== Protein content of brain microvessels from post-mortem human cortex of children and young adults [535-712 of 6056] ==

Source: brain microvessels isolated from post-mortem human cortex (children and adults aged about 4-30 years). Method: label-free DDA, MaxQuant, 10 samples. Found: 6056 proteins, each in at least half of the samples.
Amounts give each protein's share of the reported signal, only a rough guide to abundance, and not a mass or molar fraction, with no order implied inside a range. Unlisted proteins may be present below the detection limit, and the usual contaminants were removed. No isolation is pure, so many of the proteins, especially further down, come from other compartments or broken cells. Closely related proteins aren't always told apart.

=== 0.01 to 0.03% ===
{"gene": "ABLIM1", "protein": "Actin-binding LIM protein 1", "usual location": "cytoplasm and cytoskeleton"}
{"gene": "ACTR2", "protein": "Actin-related protein 2", "usual location": "cytoplasm and cytoskeleton"}
{"gene": "ACTR3", "protein": "Actin-related protein 3", "usual location": "cytoplasm and cytoskeleton"}
{"gene": "ADD2", "protein": "Beta-adducin", "usual location": "cytoplasm and cytoskeleton"}
{"gene": "ALDOC", "protein": "Fructose-bisphosphate aldolase C", "usual location": ""}
{"gene": "AP3B2", "protein": "AP-3 complex subunit beta-2", "usual location": "cytoplasmic vesicle and clathrin-coated vesicle membrane"}
{"gene": "ARF4", "protein": "ADP-ribosylation factor 4", "usual location": "Golgi and membrane"}
{"gene": "ARHGEF2", "protein": "Rho guanine nucleotide exchange factor 2", "usual location": "cytoplasm and cytoskeleton"}
{"gene": "ARL6IP5", "protein": "PRA1 family protein 3", "usual location": "endoplasmic reticulum and cell membrane"}
{"gene": "ARPC2", "protein": "Actin-related protein 2/3 complex subunit 2", "usual location": "cytoplasm and cytoskeleton"}
{"gene": "ATP5MF", "protein": "ATP synthase F(0) complex subunit f, mitochondrial", "usual location": "mitochondrion"}
{"gene": "ATP6V1B2", "protein": "V-type proton ATPase subunit B, brain isoform", "usual location": "apical cell membrane and melanosome"}
{"gene": "BASP1", "protein": "Brain acid soluble protein 1", "usual location": "cell membrane and cell projection"}
{"gene": "BCAN", "protein": "Brevican core protein", "usual location": "secreted and extracellular space"}
{"gene": "CAPN1", "protein": "Calpain-1 catalytic subunit", "usual location": "cytoplasm and cell membrane"}
{"gene": "CDH5", "protein": "Cadherin-5", "usual location": "cell junction and adherens junction"}
{"gene": "CDS2", "protein": "Phosphatidate cytidylyltransferase 2", "usual location": "endoplasmic reticulum"}
{"gene": "CFL1", "protein": "Cofilin-1", "usual location": "nucleus and cytoplasm"}
{"gene": "CHCHD3", "protein": "Coiled-coil-helix-coiled-coil-helix domain containing 3", "usual location": ""}
{"gene": "CLTB", "protein": "Clathrin light chain B", "usual location": "cytoplasmic vesicle membrane and membrane"}
{"gene": "COL3A1", "protein": "Collagen alpha-1(III) chain", "usual location": "secreted and extracellular space"}
{"gene": "COL4A3", "protein": "Collagen alpha-3(IV) chain", "usual location": "secreted and extracellular space"}
{"gene": "COLEC12", "protein": "Collectin-12", "usual location": "membrane"}
{"gene": "COPB1", "protein": "Coatomer subunit beta", "usual location": "cytoplasm and Golgi"}
{"gene": "COPB2", "protein": "Coatomer subunit beta'", "usual location": "cytoplasm and cytosol"}
{"gene": "COPG1", "protein": "Coatomer subunit gamma-1", "usual location": "cytoplasm and Golgi"}
{"gene": "COX5A", "protein": "Cytochrome c oxidase subunit 5A, mitochondrial", "usual location": "mitochondrion"}
{"gene": "COX6C", "protein": "Cytochrome c oxidase subunit 6C", "usual location": "mitochondrion"}
{"gene": "CPNE3", "protein": "Copine-3", "usual location": "nucleus and cytoplasm"}
{"gene": "CPNE6", "protein": "Copine-6", "usual location": "cytoplasm and cell membrane"}
{"gene": "CRIP2", "protein": "Cysteine-rich protein 2", "usual location": ""}
{"gene": "CRMP1", "protein": "Dihydropyrimidinase-related protein 1", "usual location": "cytoplasm and cytoskeleton"}
{"gene": "CSE1L", "protein": "Exportin-2", "usual location": "cytoplasm and nucleus"}
{"gene": "CSNK2B", "protein": "Casein kinase II subunit beta", "usual location": "nucleus"}
{"gene": "CYB5R1", "protein": "NADH-cytochrome b5 reductase 1", "usual location": "membrane"}
{"gene": "DARS1", "protein": "Aspartate--tRNA ligase, cytoplasmic", "usual location": "cytoplasm and cytosol"}
{"gene": "DCLK1", "protein": "Serine/threonine-protein kinase DCLK1", "usual location": ""}
{"gene": "DDOST", "protein": "Dolichyl-diphosphooligosaccharide--protein glycosyltransferase 48 kDa subunit", "usual location": "endoplasmic reticulum"}
{"gene": "DDX1", "protein": "ATP-dependent RNA helicase DDX1", "usual location": "nucleus and cytoplasm"}
{"gene": "DDX39B", "protein": "Spliceosome RNA helicase DDX39B", "usual location": "nucleus and cytoplasm"}
{"gene": "DLAT", "protein": "Dihydrolipoyllysine-residue acetyltransferase component of pyruvate dehydrogenase complex, mitochondrial", "usual location": "mitochondrion"}
{"gene": "DLD", "protein": "Dihydrolipoyl dehydrogenase, mitochondrial", "usual location": "mitochondrion and nucleus"}
{"gene": "DNAJA2", "protein": "DnaJ homolog subfamily A member 2", "usual location": "membrane"}
{"gene": "DNM1L", "protein": "Dynamin-1-like protein", "usual location": "cytoplasm and cytosol"}
{"gene": "DPYSL3", "protein": "Dihydropyrimidinase-related protein 3", "usual location": "cytoplasm and cell projection"}
{"gene": "DSTN", "protein": "Destrin", "usual location": ""}
{"gene": "DYNC1I2", "protein": "Cytoplasmic dynein 1 intermediate chain 2", "usual location": "cytoplasm and cytoskeleton"}
{"gene": "DYNC1LI2", "protein": "Cytoplasmic dynein 1 light intermediate chain 2", "usual location": "cytoplasm and cytoskeleton"}
{"gene": "ECHS1", "protein": "Enoyl-CoA hydratase, mitochondrial", "usual location": "mitochondrion"}
{"gene": "EEF1G", "protein": "Elongation factor 1-gamma", "usual location": ""}
{"gene": "EFTUD2", "protein": "116 kDa U5 small nuclear ribonucleoprotein component", "usual location": "nucleus"}
{"gene": "EGFL7", "protein": "Epidermal growth factor-like protein 7", "usual location": "secreted and extracellular space"}
{"gene": "EIF4A3", "protein": "Eukaryotic initiation factor 4A-III", "usual location": "nucleus and cytoplasm"}
{"gene": "ENDOD1", "protein": "Endonuclease domain-containing 1 protein", "usual location": "secreted"}
{"gene": "ENO1", "protein": "Alpha-enolase", "usual location": "cytoplasm and cell membrane"}
{"gene": "EPB41", "protein": "Protein 4.1", "usual location": "cytoplasm and cytoskeleton"}
{"gene": "EPRS1", "protein": "Bifunctional glutamate/proline--tRNA ligase", "usual location": "cytoplasm and cytosol"}
{"gene": "ERLIN2", "protein": "Erlin-2", "usual location": "endoplasmic reticulum"}
{"gene": "FARP1", "protein": "FERM, ARHGEF and pleckstrin domain-containing protein 1", "usual location": "cell membrane and synapse"}
{"gene": "FBLN2", "protein": "Fibulin-2", "usual location": "secreted and extracellular space"}
{"gene": "FMOD", "protein": "Fibromodulin", "usual location": "secreted and extracellular space"}
{"gene": "GATD3", "protein": "Glutamine amidotransferase-like class 1 domain-containing protein 3, mitochondrial", "usual location": "mitochondrion"}
{"gene": "GCN1", "protein": "Stalled ribosome sensor GCN1", "usual location": "cytoplasm"}
{"gene": "GDI1", "protein": "Rab GDP dissociation inhibitor alpha", "usual location": "cytoplasm and Golgi"}
{"gene": "GGT1", "protein": "Glutathione hydrolase 1 proenzyme", "usual location": "cell membrane"}
{"gene": "GIMAP5", "protein": "GTPase IMAP family member 5", "usual location": "lysosome and endosome"}
{"gene": "GNA13", "protein": "Guanine nucleotide-binding protein subunit alpha-13", "usual location": "cell membrane and melanosome"}
{"gene": "GNG2", "protein": "Guanine nucleotide-binding protein G(I)/G(S)/G(O) subunit gamma-2", "usual location": "cell membrane"}
{"gene": "GPD2", "protein": "Glycerol-3-phosphate dehydrogenase, mitochondrial", "usual location": "mitochondrion"}
{"gene": "H1-10", "protein": "Histone H1.10", "usual location": "nucleus and chromosome"}
{"gene": "H2AC21", "protein": "Histone H2A type 2-B", "usual location": "nucleus and chromosome"}
{"gene": "HNRNPDL", "protein": "Heterogeneous nuclear ribonucleoprotein D-like", "usual location": "nucleus and cytoplasm"}
{"gene": "HNRNPF", "protein": "Heterogeneous nuclear ribonucleoprotein F", "usual location": "nucleus and nucleoplasm"}
{"gene": "HPCAL1", "protein": "Hippocalcin-like protein 1", "usual location": "membrane"}
{"gene": "HSPA2", "protein": "Heat shock-related 70 kDa protein 2", "usual location": "cytoplasm and cytoskeleton"}
{"gene": "IDH2", "protein": "Isocitrate dehydrogenase [NADP], mitochondrial", "usual location": "mitochondrion"}
{"gene": "IGKC", "protein": "Immunoglobulin kappa constant", "usual location": "secreted and cell membrane"}
{"gene": "IGSF8", "protein": "Immunoglobulin superfamily member 8", "usual location": "cell membrane"}
{"gene": "ILF2", "protein": "Interleukin enhancer-binding factor 2", "usual location": "nucleus and nucleolus"}
{"gene": "INF2", "protein": "Inverted formin-2", "usual location": "cytoplasm and perinuclear region"}
{"gene": "ITPR1", "protein": "Inositol 1,4,5-trisphosphate-gated calcium channel ITPR1", "usual location": "endoplasmic reticulum and cytoplasmic vesicle"}
{"gene": "KHDRBS1", "protein": "KH domain-containing, RNA-binding, signal transduction-associated protein 1", "usual location": "nucleus and cytoplasm"}
{"gene": "KIF5B", "protein": "Kinesin-1 heavy chain", "usual location": "cytoplasm and cytoskeleton"}
{"gene": "KTN1", "protein": "Kinectin", "usual location": "endoplasmic reticulum"}
{"gene": "LAMA3", "protein": "Laminin subunit alpha-3", "usual location": "secreted and extracellular space"}
{"gene": "LANCL1", "protein": "Glutathione S-transferase LANCL1", "usual location": "cytoplasm and cell membrane"}
{"gene": "LDHB", "protein": "L-lactate dehydrogenase B chain", "usual location": "cytoplasm and mitochondrion"}
{"gene": "LNPK", "protein": "Endoplasmic reticulum junction formation protein lunapark", "usual location": "endoplasmic reticulum"}
{"gene": "LRRC47", "protein": "Leucine-rich repeat-containing protein 47", "usual location": ""}
{"gene": "MAPRE3", "protein": "Microtubule-associated protein RP/EB family member 3", "usual location": "cytoplasm and cytoskeleton"}
{"gene": "MAPT", "protein": "Microtubule-associated protein tau", "usual location": "cytoplasm and cytosol"}
{"gene": "MDH2", "protein": "Malate dehydrogenase, mitochondrial", "usual location": "mitochondrion"}
{"gene": "MEGF6", "protein": "Multiple epidermal growth factor-like domains protein 6", "usual location": "secreted"}
{"gene": "MPRIP", "protein": "Myosin phosphatase Rho-interacting protein", "usual location": ""}
{"gene": "MTCH2", "protein": "Mitochondrial carrier homolog 2", "usual location": "mitochondrion"}
{"gene": "MYO18A", "protein": "Unconventional myosin-XVIIIa", "usual location": "Golgi and cytoplasm"}
{"gene": "MYO5A", "protein": "Unconventional myosin-Va", "usual location": ""}
{"gene": "MYO6", "protein": "Unconventional myosin-VI", "usual location": "Golgi and nucleus"}
{"gene": "NCAM1", "protein": "Neural cell adhesion molecule 1", "usual location": "cell membrane and secreted"}
{"gene": "NCAN", "protein": "Neurocan core protein", "usual location": "secreted"}
{"gene": "NDUFS3", "protein": "NADH dehydrogenase [ubiquinone] iron-sulfur protein 3, mitochondrial", "usual location": "mitochondrion"}
{"gene": "NIPSNAP1", "protein": "Protein NipSnap homolog 1", "usual location": "mitochondrion"}
{"gene": "OPA1", "protein": "Dynamin-like GTPase OPA1, mitochondrial", "usual location": "mitochondrion"}
{"gene": "PABPC1", "protein": "Polyadenylate-binding protein 1", "usual location": "cytoplasm and stress granule"}
{"gene": "PADI2", "protein": "Protein-arginine deiminase type-2", "usual location": "cytoplasm"}
{"gene": "PARVA", "protein": "Alpha-parvin", "usual location": "cell junction and focal adhesion"}
{"gene": "PCBP2", "protein": "Poly(rC)-binding protein 2", "usual location": "nucleus and cytoplasm"}
{"gene": "PDHA1", "protein": "Pyruvate dehydrogenase E1 component subunit alpha, somatic form, mitochondrial", "usual location": "mitochondrion"}
{"gene": "PFKL", "protein": "ATP-dependent 6-phosphofructokinase, liver type", "usual location": "cytoplasm"}
{"gene": "POSTN", "protein": "Periostin", "usual location": "Golgi and secreted"}
{"gene": "PPIB", "protein": "Peptidyl-prolyl cis-trans isomerase B", "usual location": "virion and endoplasmic reticulum"}
{"gene": "PRDX2", "protein": "Peroxiredoxin-2", "usual location": "cytoplasm"}
{"gene": "PRDX3", "protein": "Thioredoxin-dependent peroxide reductase, mitochondrial", "usual location": "mitochondrion and cytoplasm"}
{"gene": "PRKCB", "protein": "Protein kinase C beta type", "usual location": "cytoplasm and nucleus"}
{"gene": "PRPS1", "protein": "Ribose-phosphate pyrophosphokinase 1", "usual location": ""}
{"gene": "PRXL2A", "protein": "Peroxiredoxin-like 2A", "usual location": "cytoplasm and secreted"}
{"gene": "PTGES3", "protein": "Prostaglandin E synthase 3", "usual location": "cytoplasm"}
{"gene": "PYGM", "protein": "Glycogen phosphorylase, muscle form", "usual location": ""}
{"gene": "RAB10", "protein": "Ras-related protein Rab-10", "usual location": "cytoplasmic vesicle membrane and Golgi"}
{"gene": "RAB2A", "protein": "Ras-related protein Rab-2A", "usual location": "endoplasmic reticulum and melanosome"}
{"gene": "RALY", "protein": "RNA-binding protein Raly", "usual location": "nucleus"}
{"gene": "RAP1A", "protein": "Ras-related protein Rap-1A", "usual location": "cell membrane and cytoplasm"}
{"gene": "RCC2", "protein": "Protein RCC2", "usual location": "nucleus and nucleolus"}
{"gene": "RPL11", "protein": "Large ribosomal subunit protein uL5", "usual location": "nucleus and nucleolus"}
{"gene": "RPL18A", "protein": "Large ribosomal subunit protein eL20", "usual location": "cytoplasm"}
{"gene": "RPL21", "protein": "Large ribosomal subunit protein eL21", "usual location": "cytoplasm and cytosol"}
{"gene": "RPL23", "protein": "Large ribosomal subunit protein uL14", "usual location": "cytoplasm"}
{"gene": "RPL23A", "protein": "Large ribosomal subunit protein uL23", "usual location": "cytoplasm and nucleus"}
{"gene": "RPL24", "protein": "Large ribosomal subunit protein eL24", "usual location": "cytoplasm"}
{"gene": "RPL26L1", "protein": "Ribosomal protein uL24-like", "usual location": ""}
{"gene": "RPL27", "protein": "Large ribosomal subunit protein eL27", "usual location": "cytoplasm and cytosol"}
{"gene": "RPL27A", "protein": "Large ribosomal subunit protein uL15", "usual location": "cytoplasm"}
{"gene": "RPL6", "protein": "Large ribosomal subunit protein eL6", "usual location": "cytoplasm and cytosol"}
{"gene": "RPLP2", "protein": "Large ribosomal subunit protein P2", "usual location": ""}
{"gene": "RPS12", "protein": "Small ribosomal subunit protein eS12", "usual location": "cytoplasm and nucleus"}
{"gene": "RPS16", "protein": "Small ribosomal subunit protein uS9", "usual location": "cytoplasm and nucleus"}
{"gene": "RPS20", "protein": "Small ribosomal subunit protein uS10", "usual location": "cytoplasm"}
{"gene": "RPS28", "protein": "Small ribosomal subunit protein eS28", "usual location": "cytoplasm and cytosol"}
{"gene": "RPS6", "protein": "Small ribosomal subunit protein eS6", "usual location": "cytoplasm and nucleus"}
{"gene": "S100A13", "protein": "Protein S100-A13", "usual location": "cytoplasm and secreted"}
{"gene": "SCARB2", "protein": "Lysosome membrane protein 2", "usual location": "lysosome"}
{"gene": "SEC31A", "protein": "Protein transport protein Sec31A", "usual location": "cytoplasm and cytoplasmic vesicle"}
{"gene": "SEPTIN5", "protein": "Septin", "usual location": ""}
{"gene": "SEPTIN8", "protein": "Septin-8", "usual location": "cytoplasm and cytoskeleton"}
{"gene": "SF3B3", "protein": "Splicing factor 3B subunit 3", "usual location": "nucleus"}
{"gene": "SLC12A2", "protein": "Solute carrier family 12 member 2", "usual location": "basolateral cell membrane"}
{"gene": "SLC25A5", "protein": "ADP/ATP translocase 2", "usual location": "mitochondrion and membrane"}
{"gene": "SLC44A2", "protein": "Choline transporter-like protein 2", "usual location": "cell membrane and mitochondrion"}
{"gene": "SLC6A12", "protein": "Sodium- and chloride-dependent betaine transporter", "usual location": "basolateral cell membrane and cell membrane"}
{"gene": "SLC7A5", "protein": "Large neutral amino acids transporter small subunit 1", "usual location": "apical cell membrane and cell membrane"}
{"gene": "SMC1A", "protein": "Structural maintenance of chromosomes protein 1A", "usual location": "nucleus and chromosome"}
{"gene": "SND1", "protein": "Staphylococcal nuclease domain-containing protein 1", "usual location": "cytoplasm and nucleus"}
{"gene": "SNRNP70", "protein": "U1 small nuclear ribonucleoprotein 70 kDa", "usual location": "nucleus and nucleoplasm"}
{"gene": "SNTB2", "protein": "Beta-2-syntrophin", "usual location": "membrane and cytoplasmic vesicle"}
{"gene": "SRSF2", "protein": "Serine/arginine-rich splicing factor 2", "usual location": "nucleus and nucleoplasm"}
{"gene": "STAT1", "protein": "Signal transducer and activator of transcription 1-alpha/beta", "usual location": "cytoplasm and nucleus"}
{"gene": "STX1A", "protein": "Syntaxin-1A", "usual location": "cytoplasmic vesicle and secretory vesicle"}
{"gene": "STX1B", "protein": "Syntaxin-1B", "usual location": "membrane and nucleus"}
{"gene": "SUCLA2", "protein": "Succinate--CoA ligase [ADP-forming] subunit beta, mitochondrial", "usual location": "mitochondrion"}
{"gene": "SYNGAP1", "protein": "Ras/Rap GTPase-activating protein SynGAP", "usual location": ""}
{"gene": "SYNGR2", "protein": "Synaptogyrin-2", "usual location": "cytoplasmic vesicle membrane and cytoplasmic vesicle"}
{"gene": "SYPL1", "protein": "Synaptophysin-like protein 1", "usual location": "cytoplasmic vesicle membrane and melanosome"}
{"gene": "TAP2", "protein": "Antigen peptide transporter 2", "usual location": "endoplasmic reticulum"}
{"gene": "TFAM", "protein": "Transcription factor A, mitochondrial", "usual location": "mitochondrion"}
{"gene": "TMOD3", "protein": "Tropomodulin-3", "usual location": "cytoplasm and cytoskeleton"}
{"gene": "TMT1A", "protein": "Thiol S-methyltransferase TMT1A", "usual location": "lipid droplet and endoplasmic reticulum"}
{"gene": "TNPO1", "protein": "Transportin-1", "usual location": "cytoplasm and nucleus"}
{"gene": "TOMM70", "protein": "Mitochondrial import receptor subunit TOM70", "usual location": "mitochondrion"}
{"gene": "TPI1", "protein": "Triosephosphate isomerase", "usual location": "cytoplasm"}
{"gene": "TRA2B", "protein": "Transformer-2 protein homolog beta", "usual location": "nucleus"}
{"gene": "UBA1", "protein": "Ubiquitin-like modifier-activating enzyme 1", "usual location": "cytoplasm and mitochondrion"}
{"gene": "UBR4", "protein": "E3 ubiquitin-protein ligase UBR4", "usual location": "cytoplasm and cytoskeleton"}
{"gene": "UGGT1", "protein": "UDP-glucose:glycoprotein glucosyltransferase 1", "usual location": "endoplasmic reticulum"}
{"gene": "UQCRB", "protein": "Cytochrome b-c1 complex subunit 7", "usual location": "mitochondrion"}
{"gene": "UQCRFS1", "protein": "Cytochrome b-c1 complex subunit Rieske, mitochondrial", "usual location": "mitochondrion"}
{"gene": "VAMP2", "protein": "Vesicle-associated membrane protein 2", "usual location": "cytoplasmic vesicle and secretory vesicle"}
{"gene": "XRCC6", "protein": "X-ray repair cross-complementing protein 6", "usual location": "nucleus and chromosome"}
{"gene": "YWHAQ", "protein": "14-3-3 protein theta", "usual location": "cytoplasm"}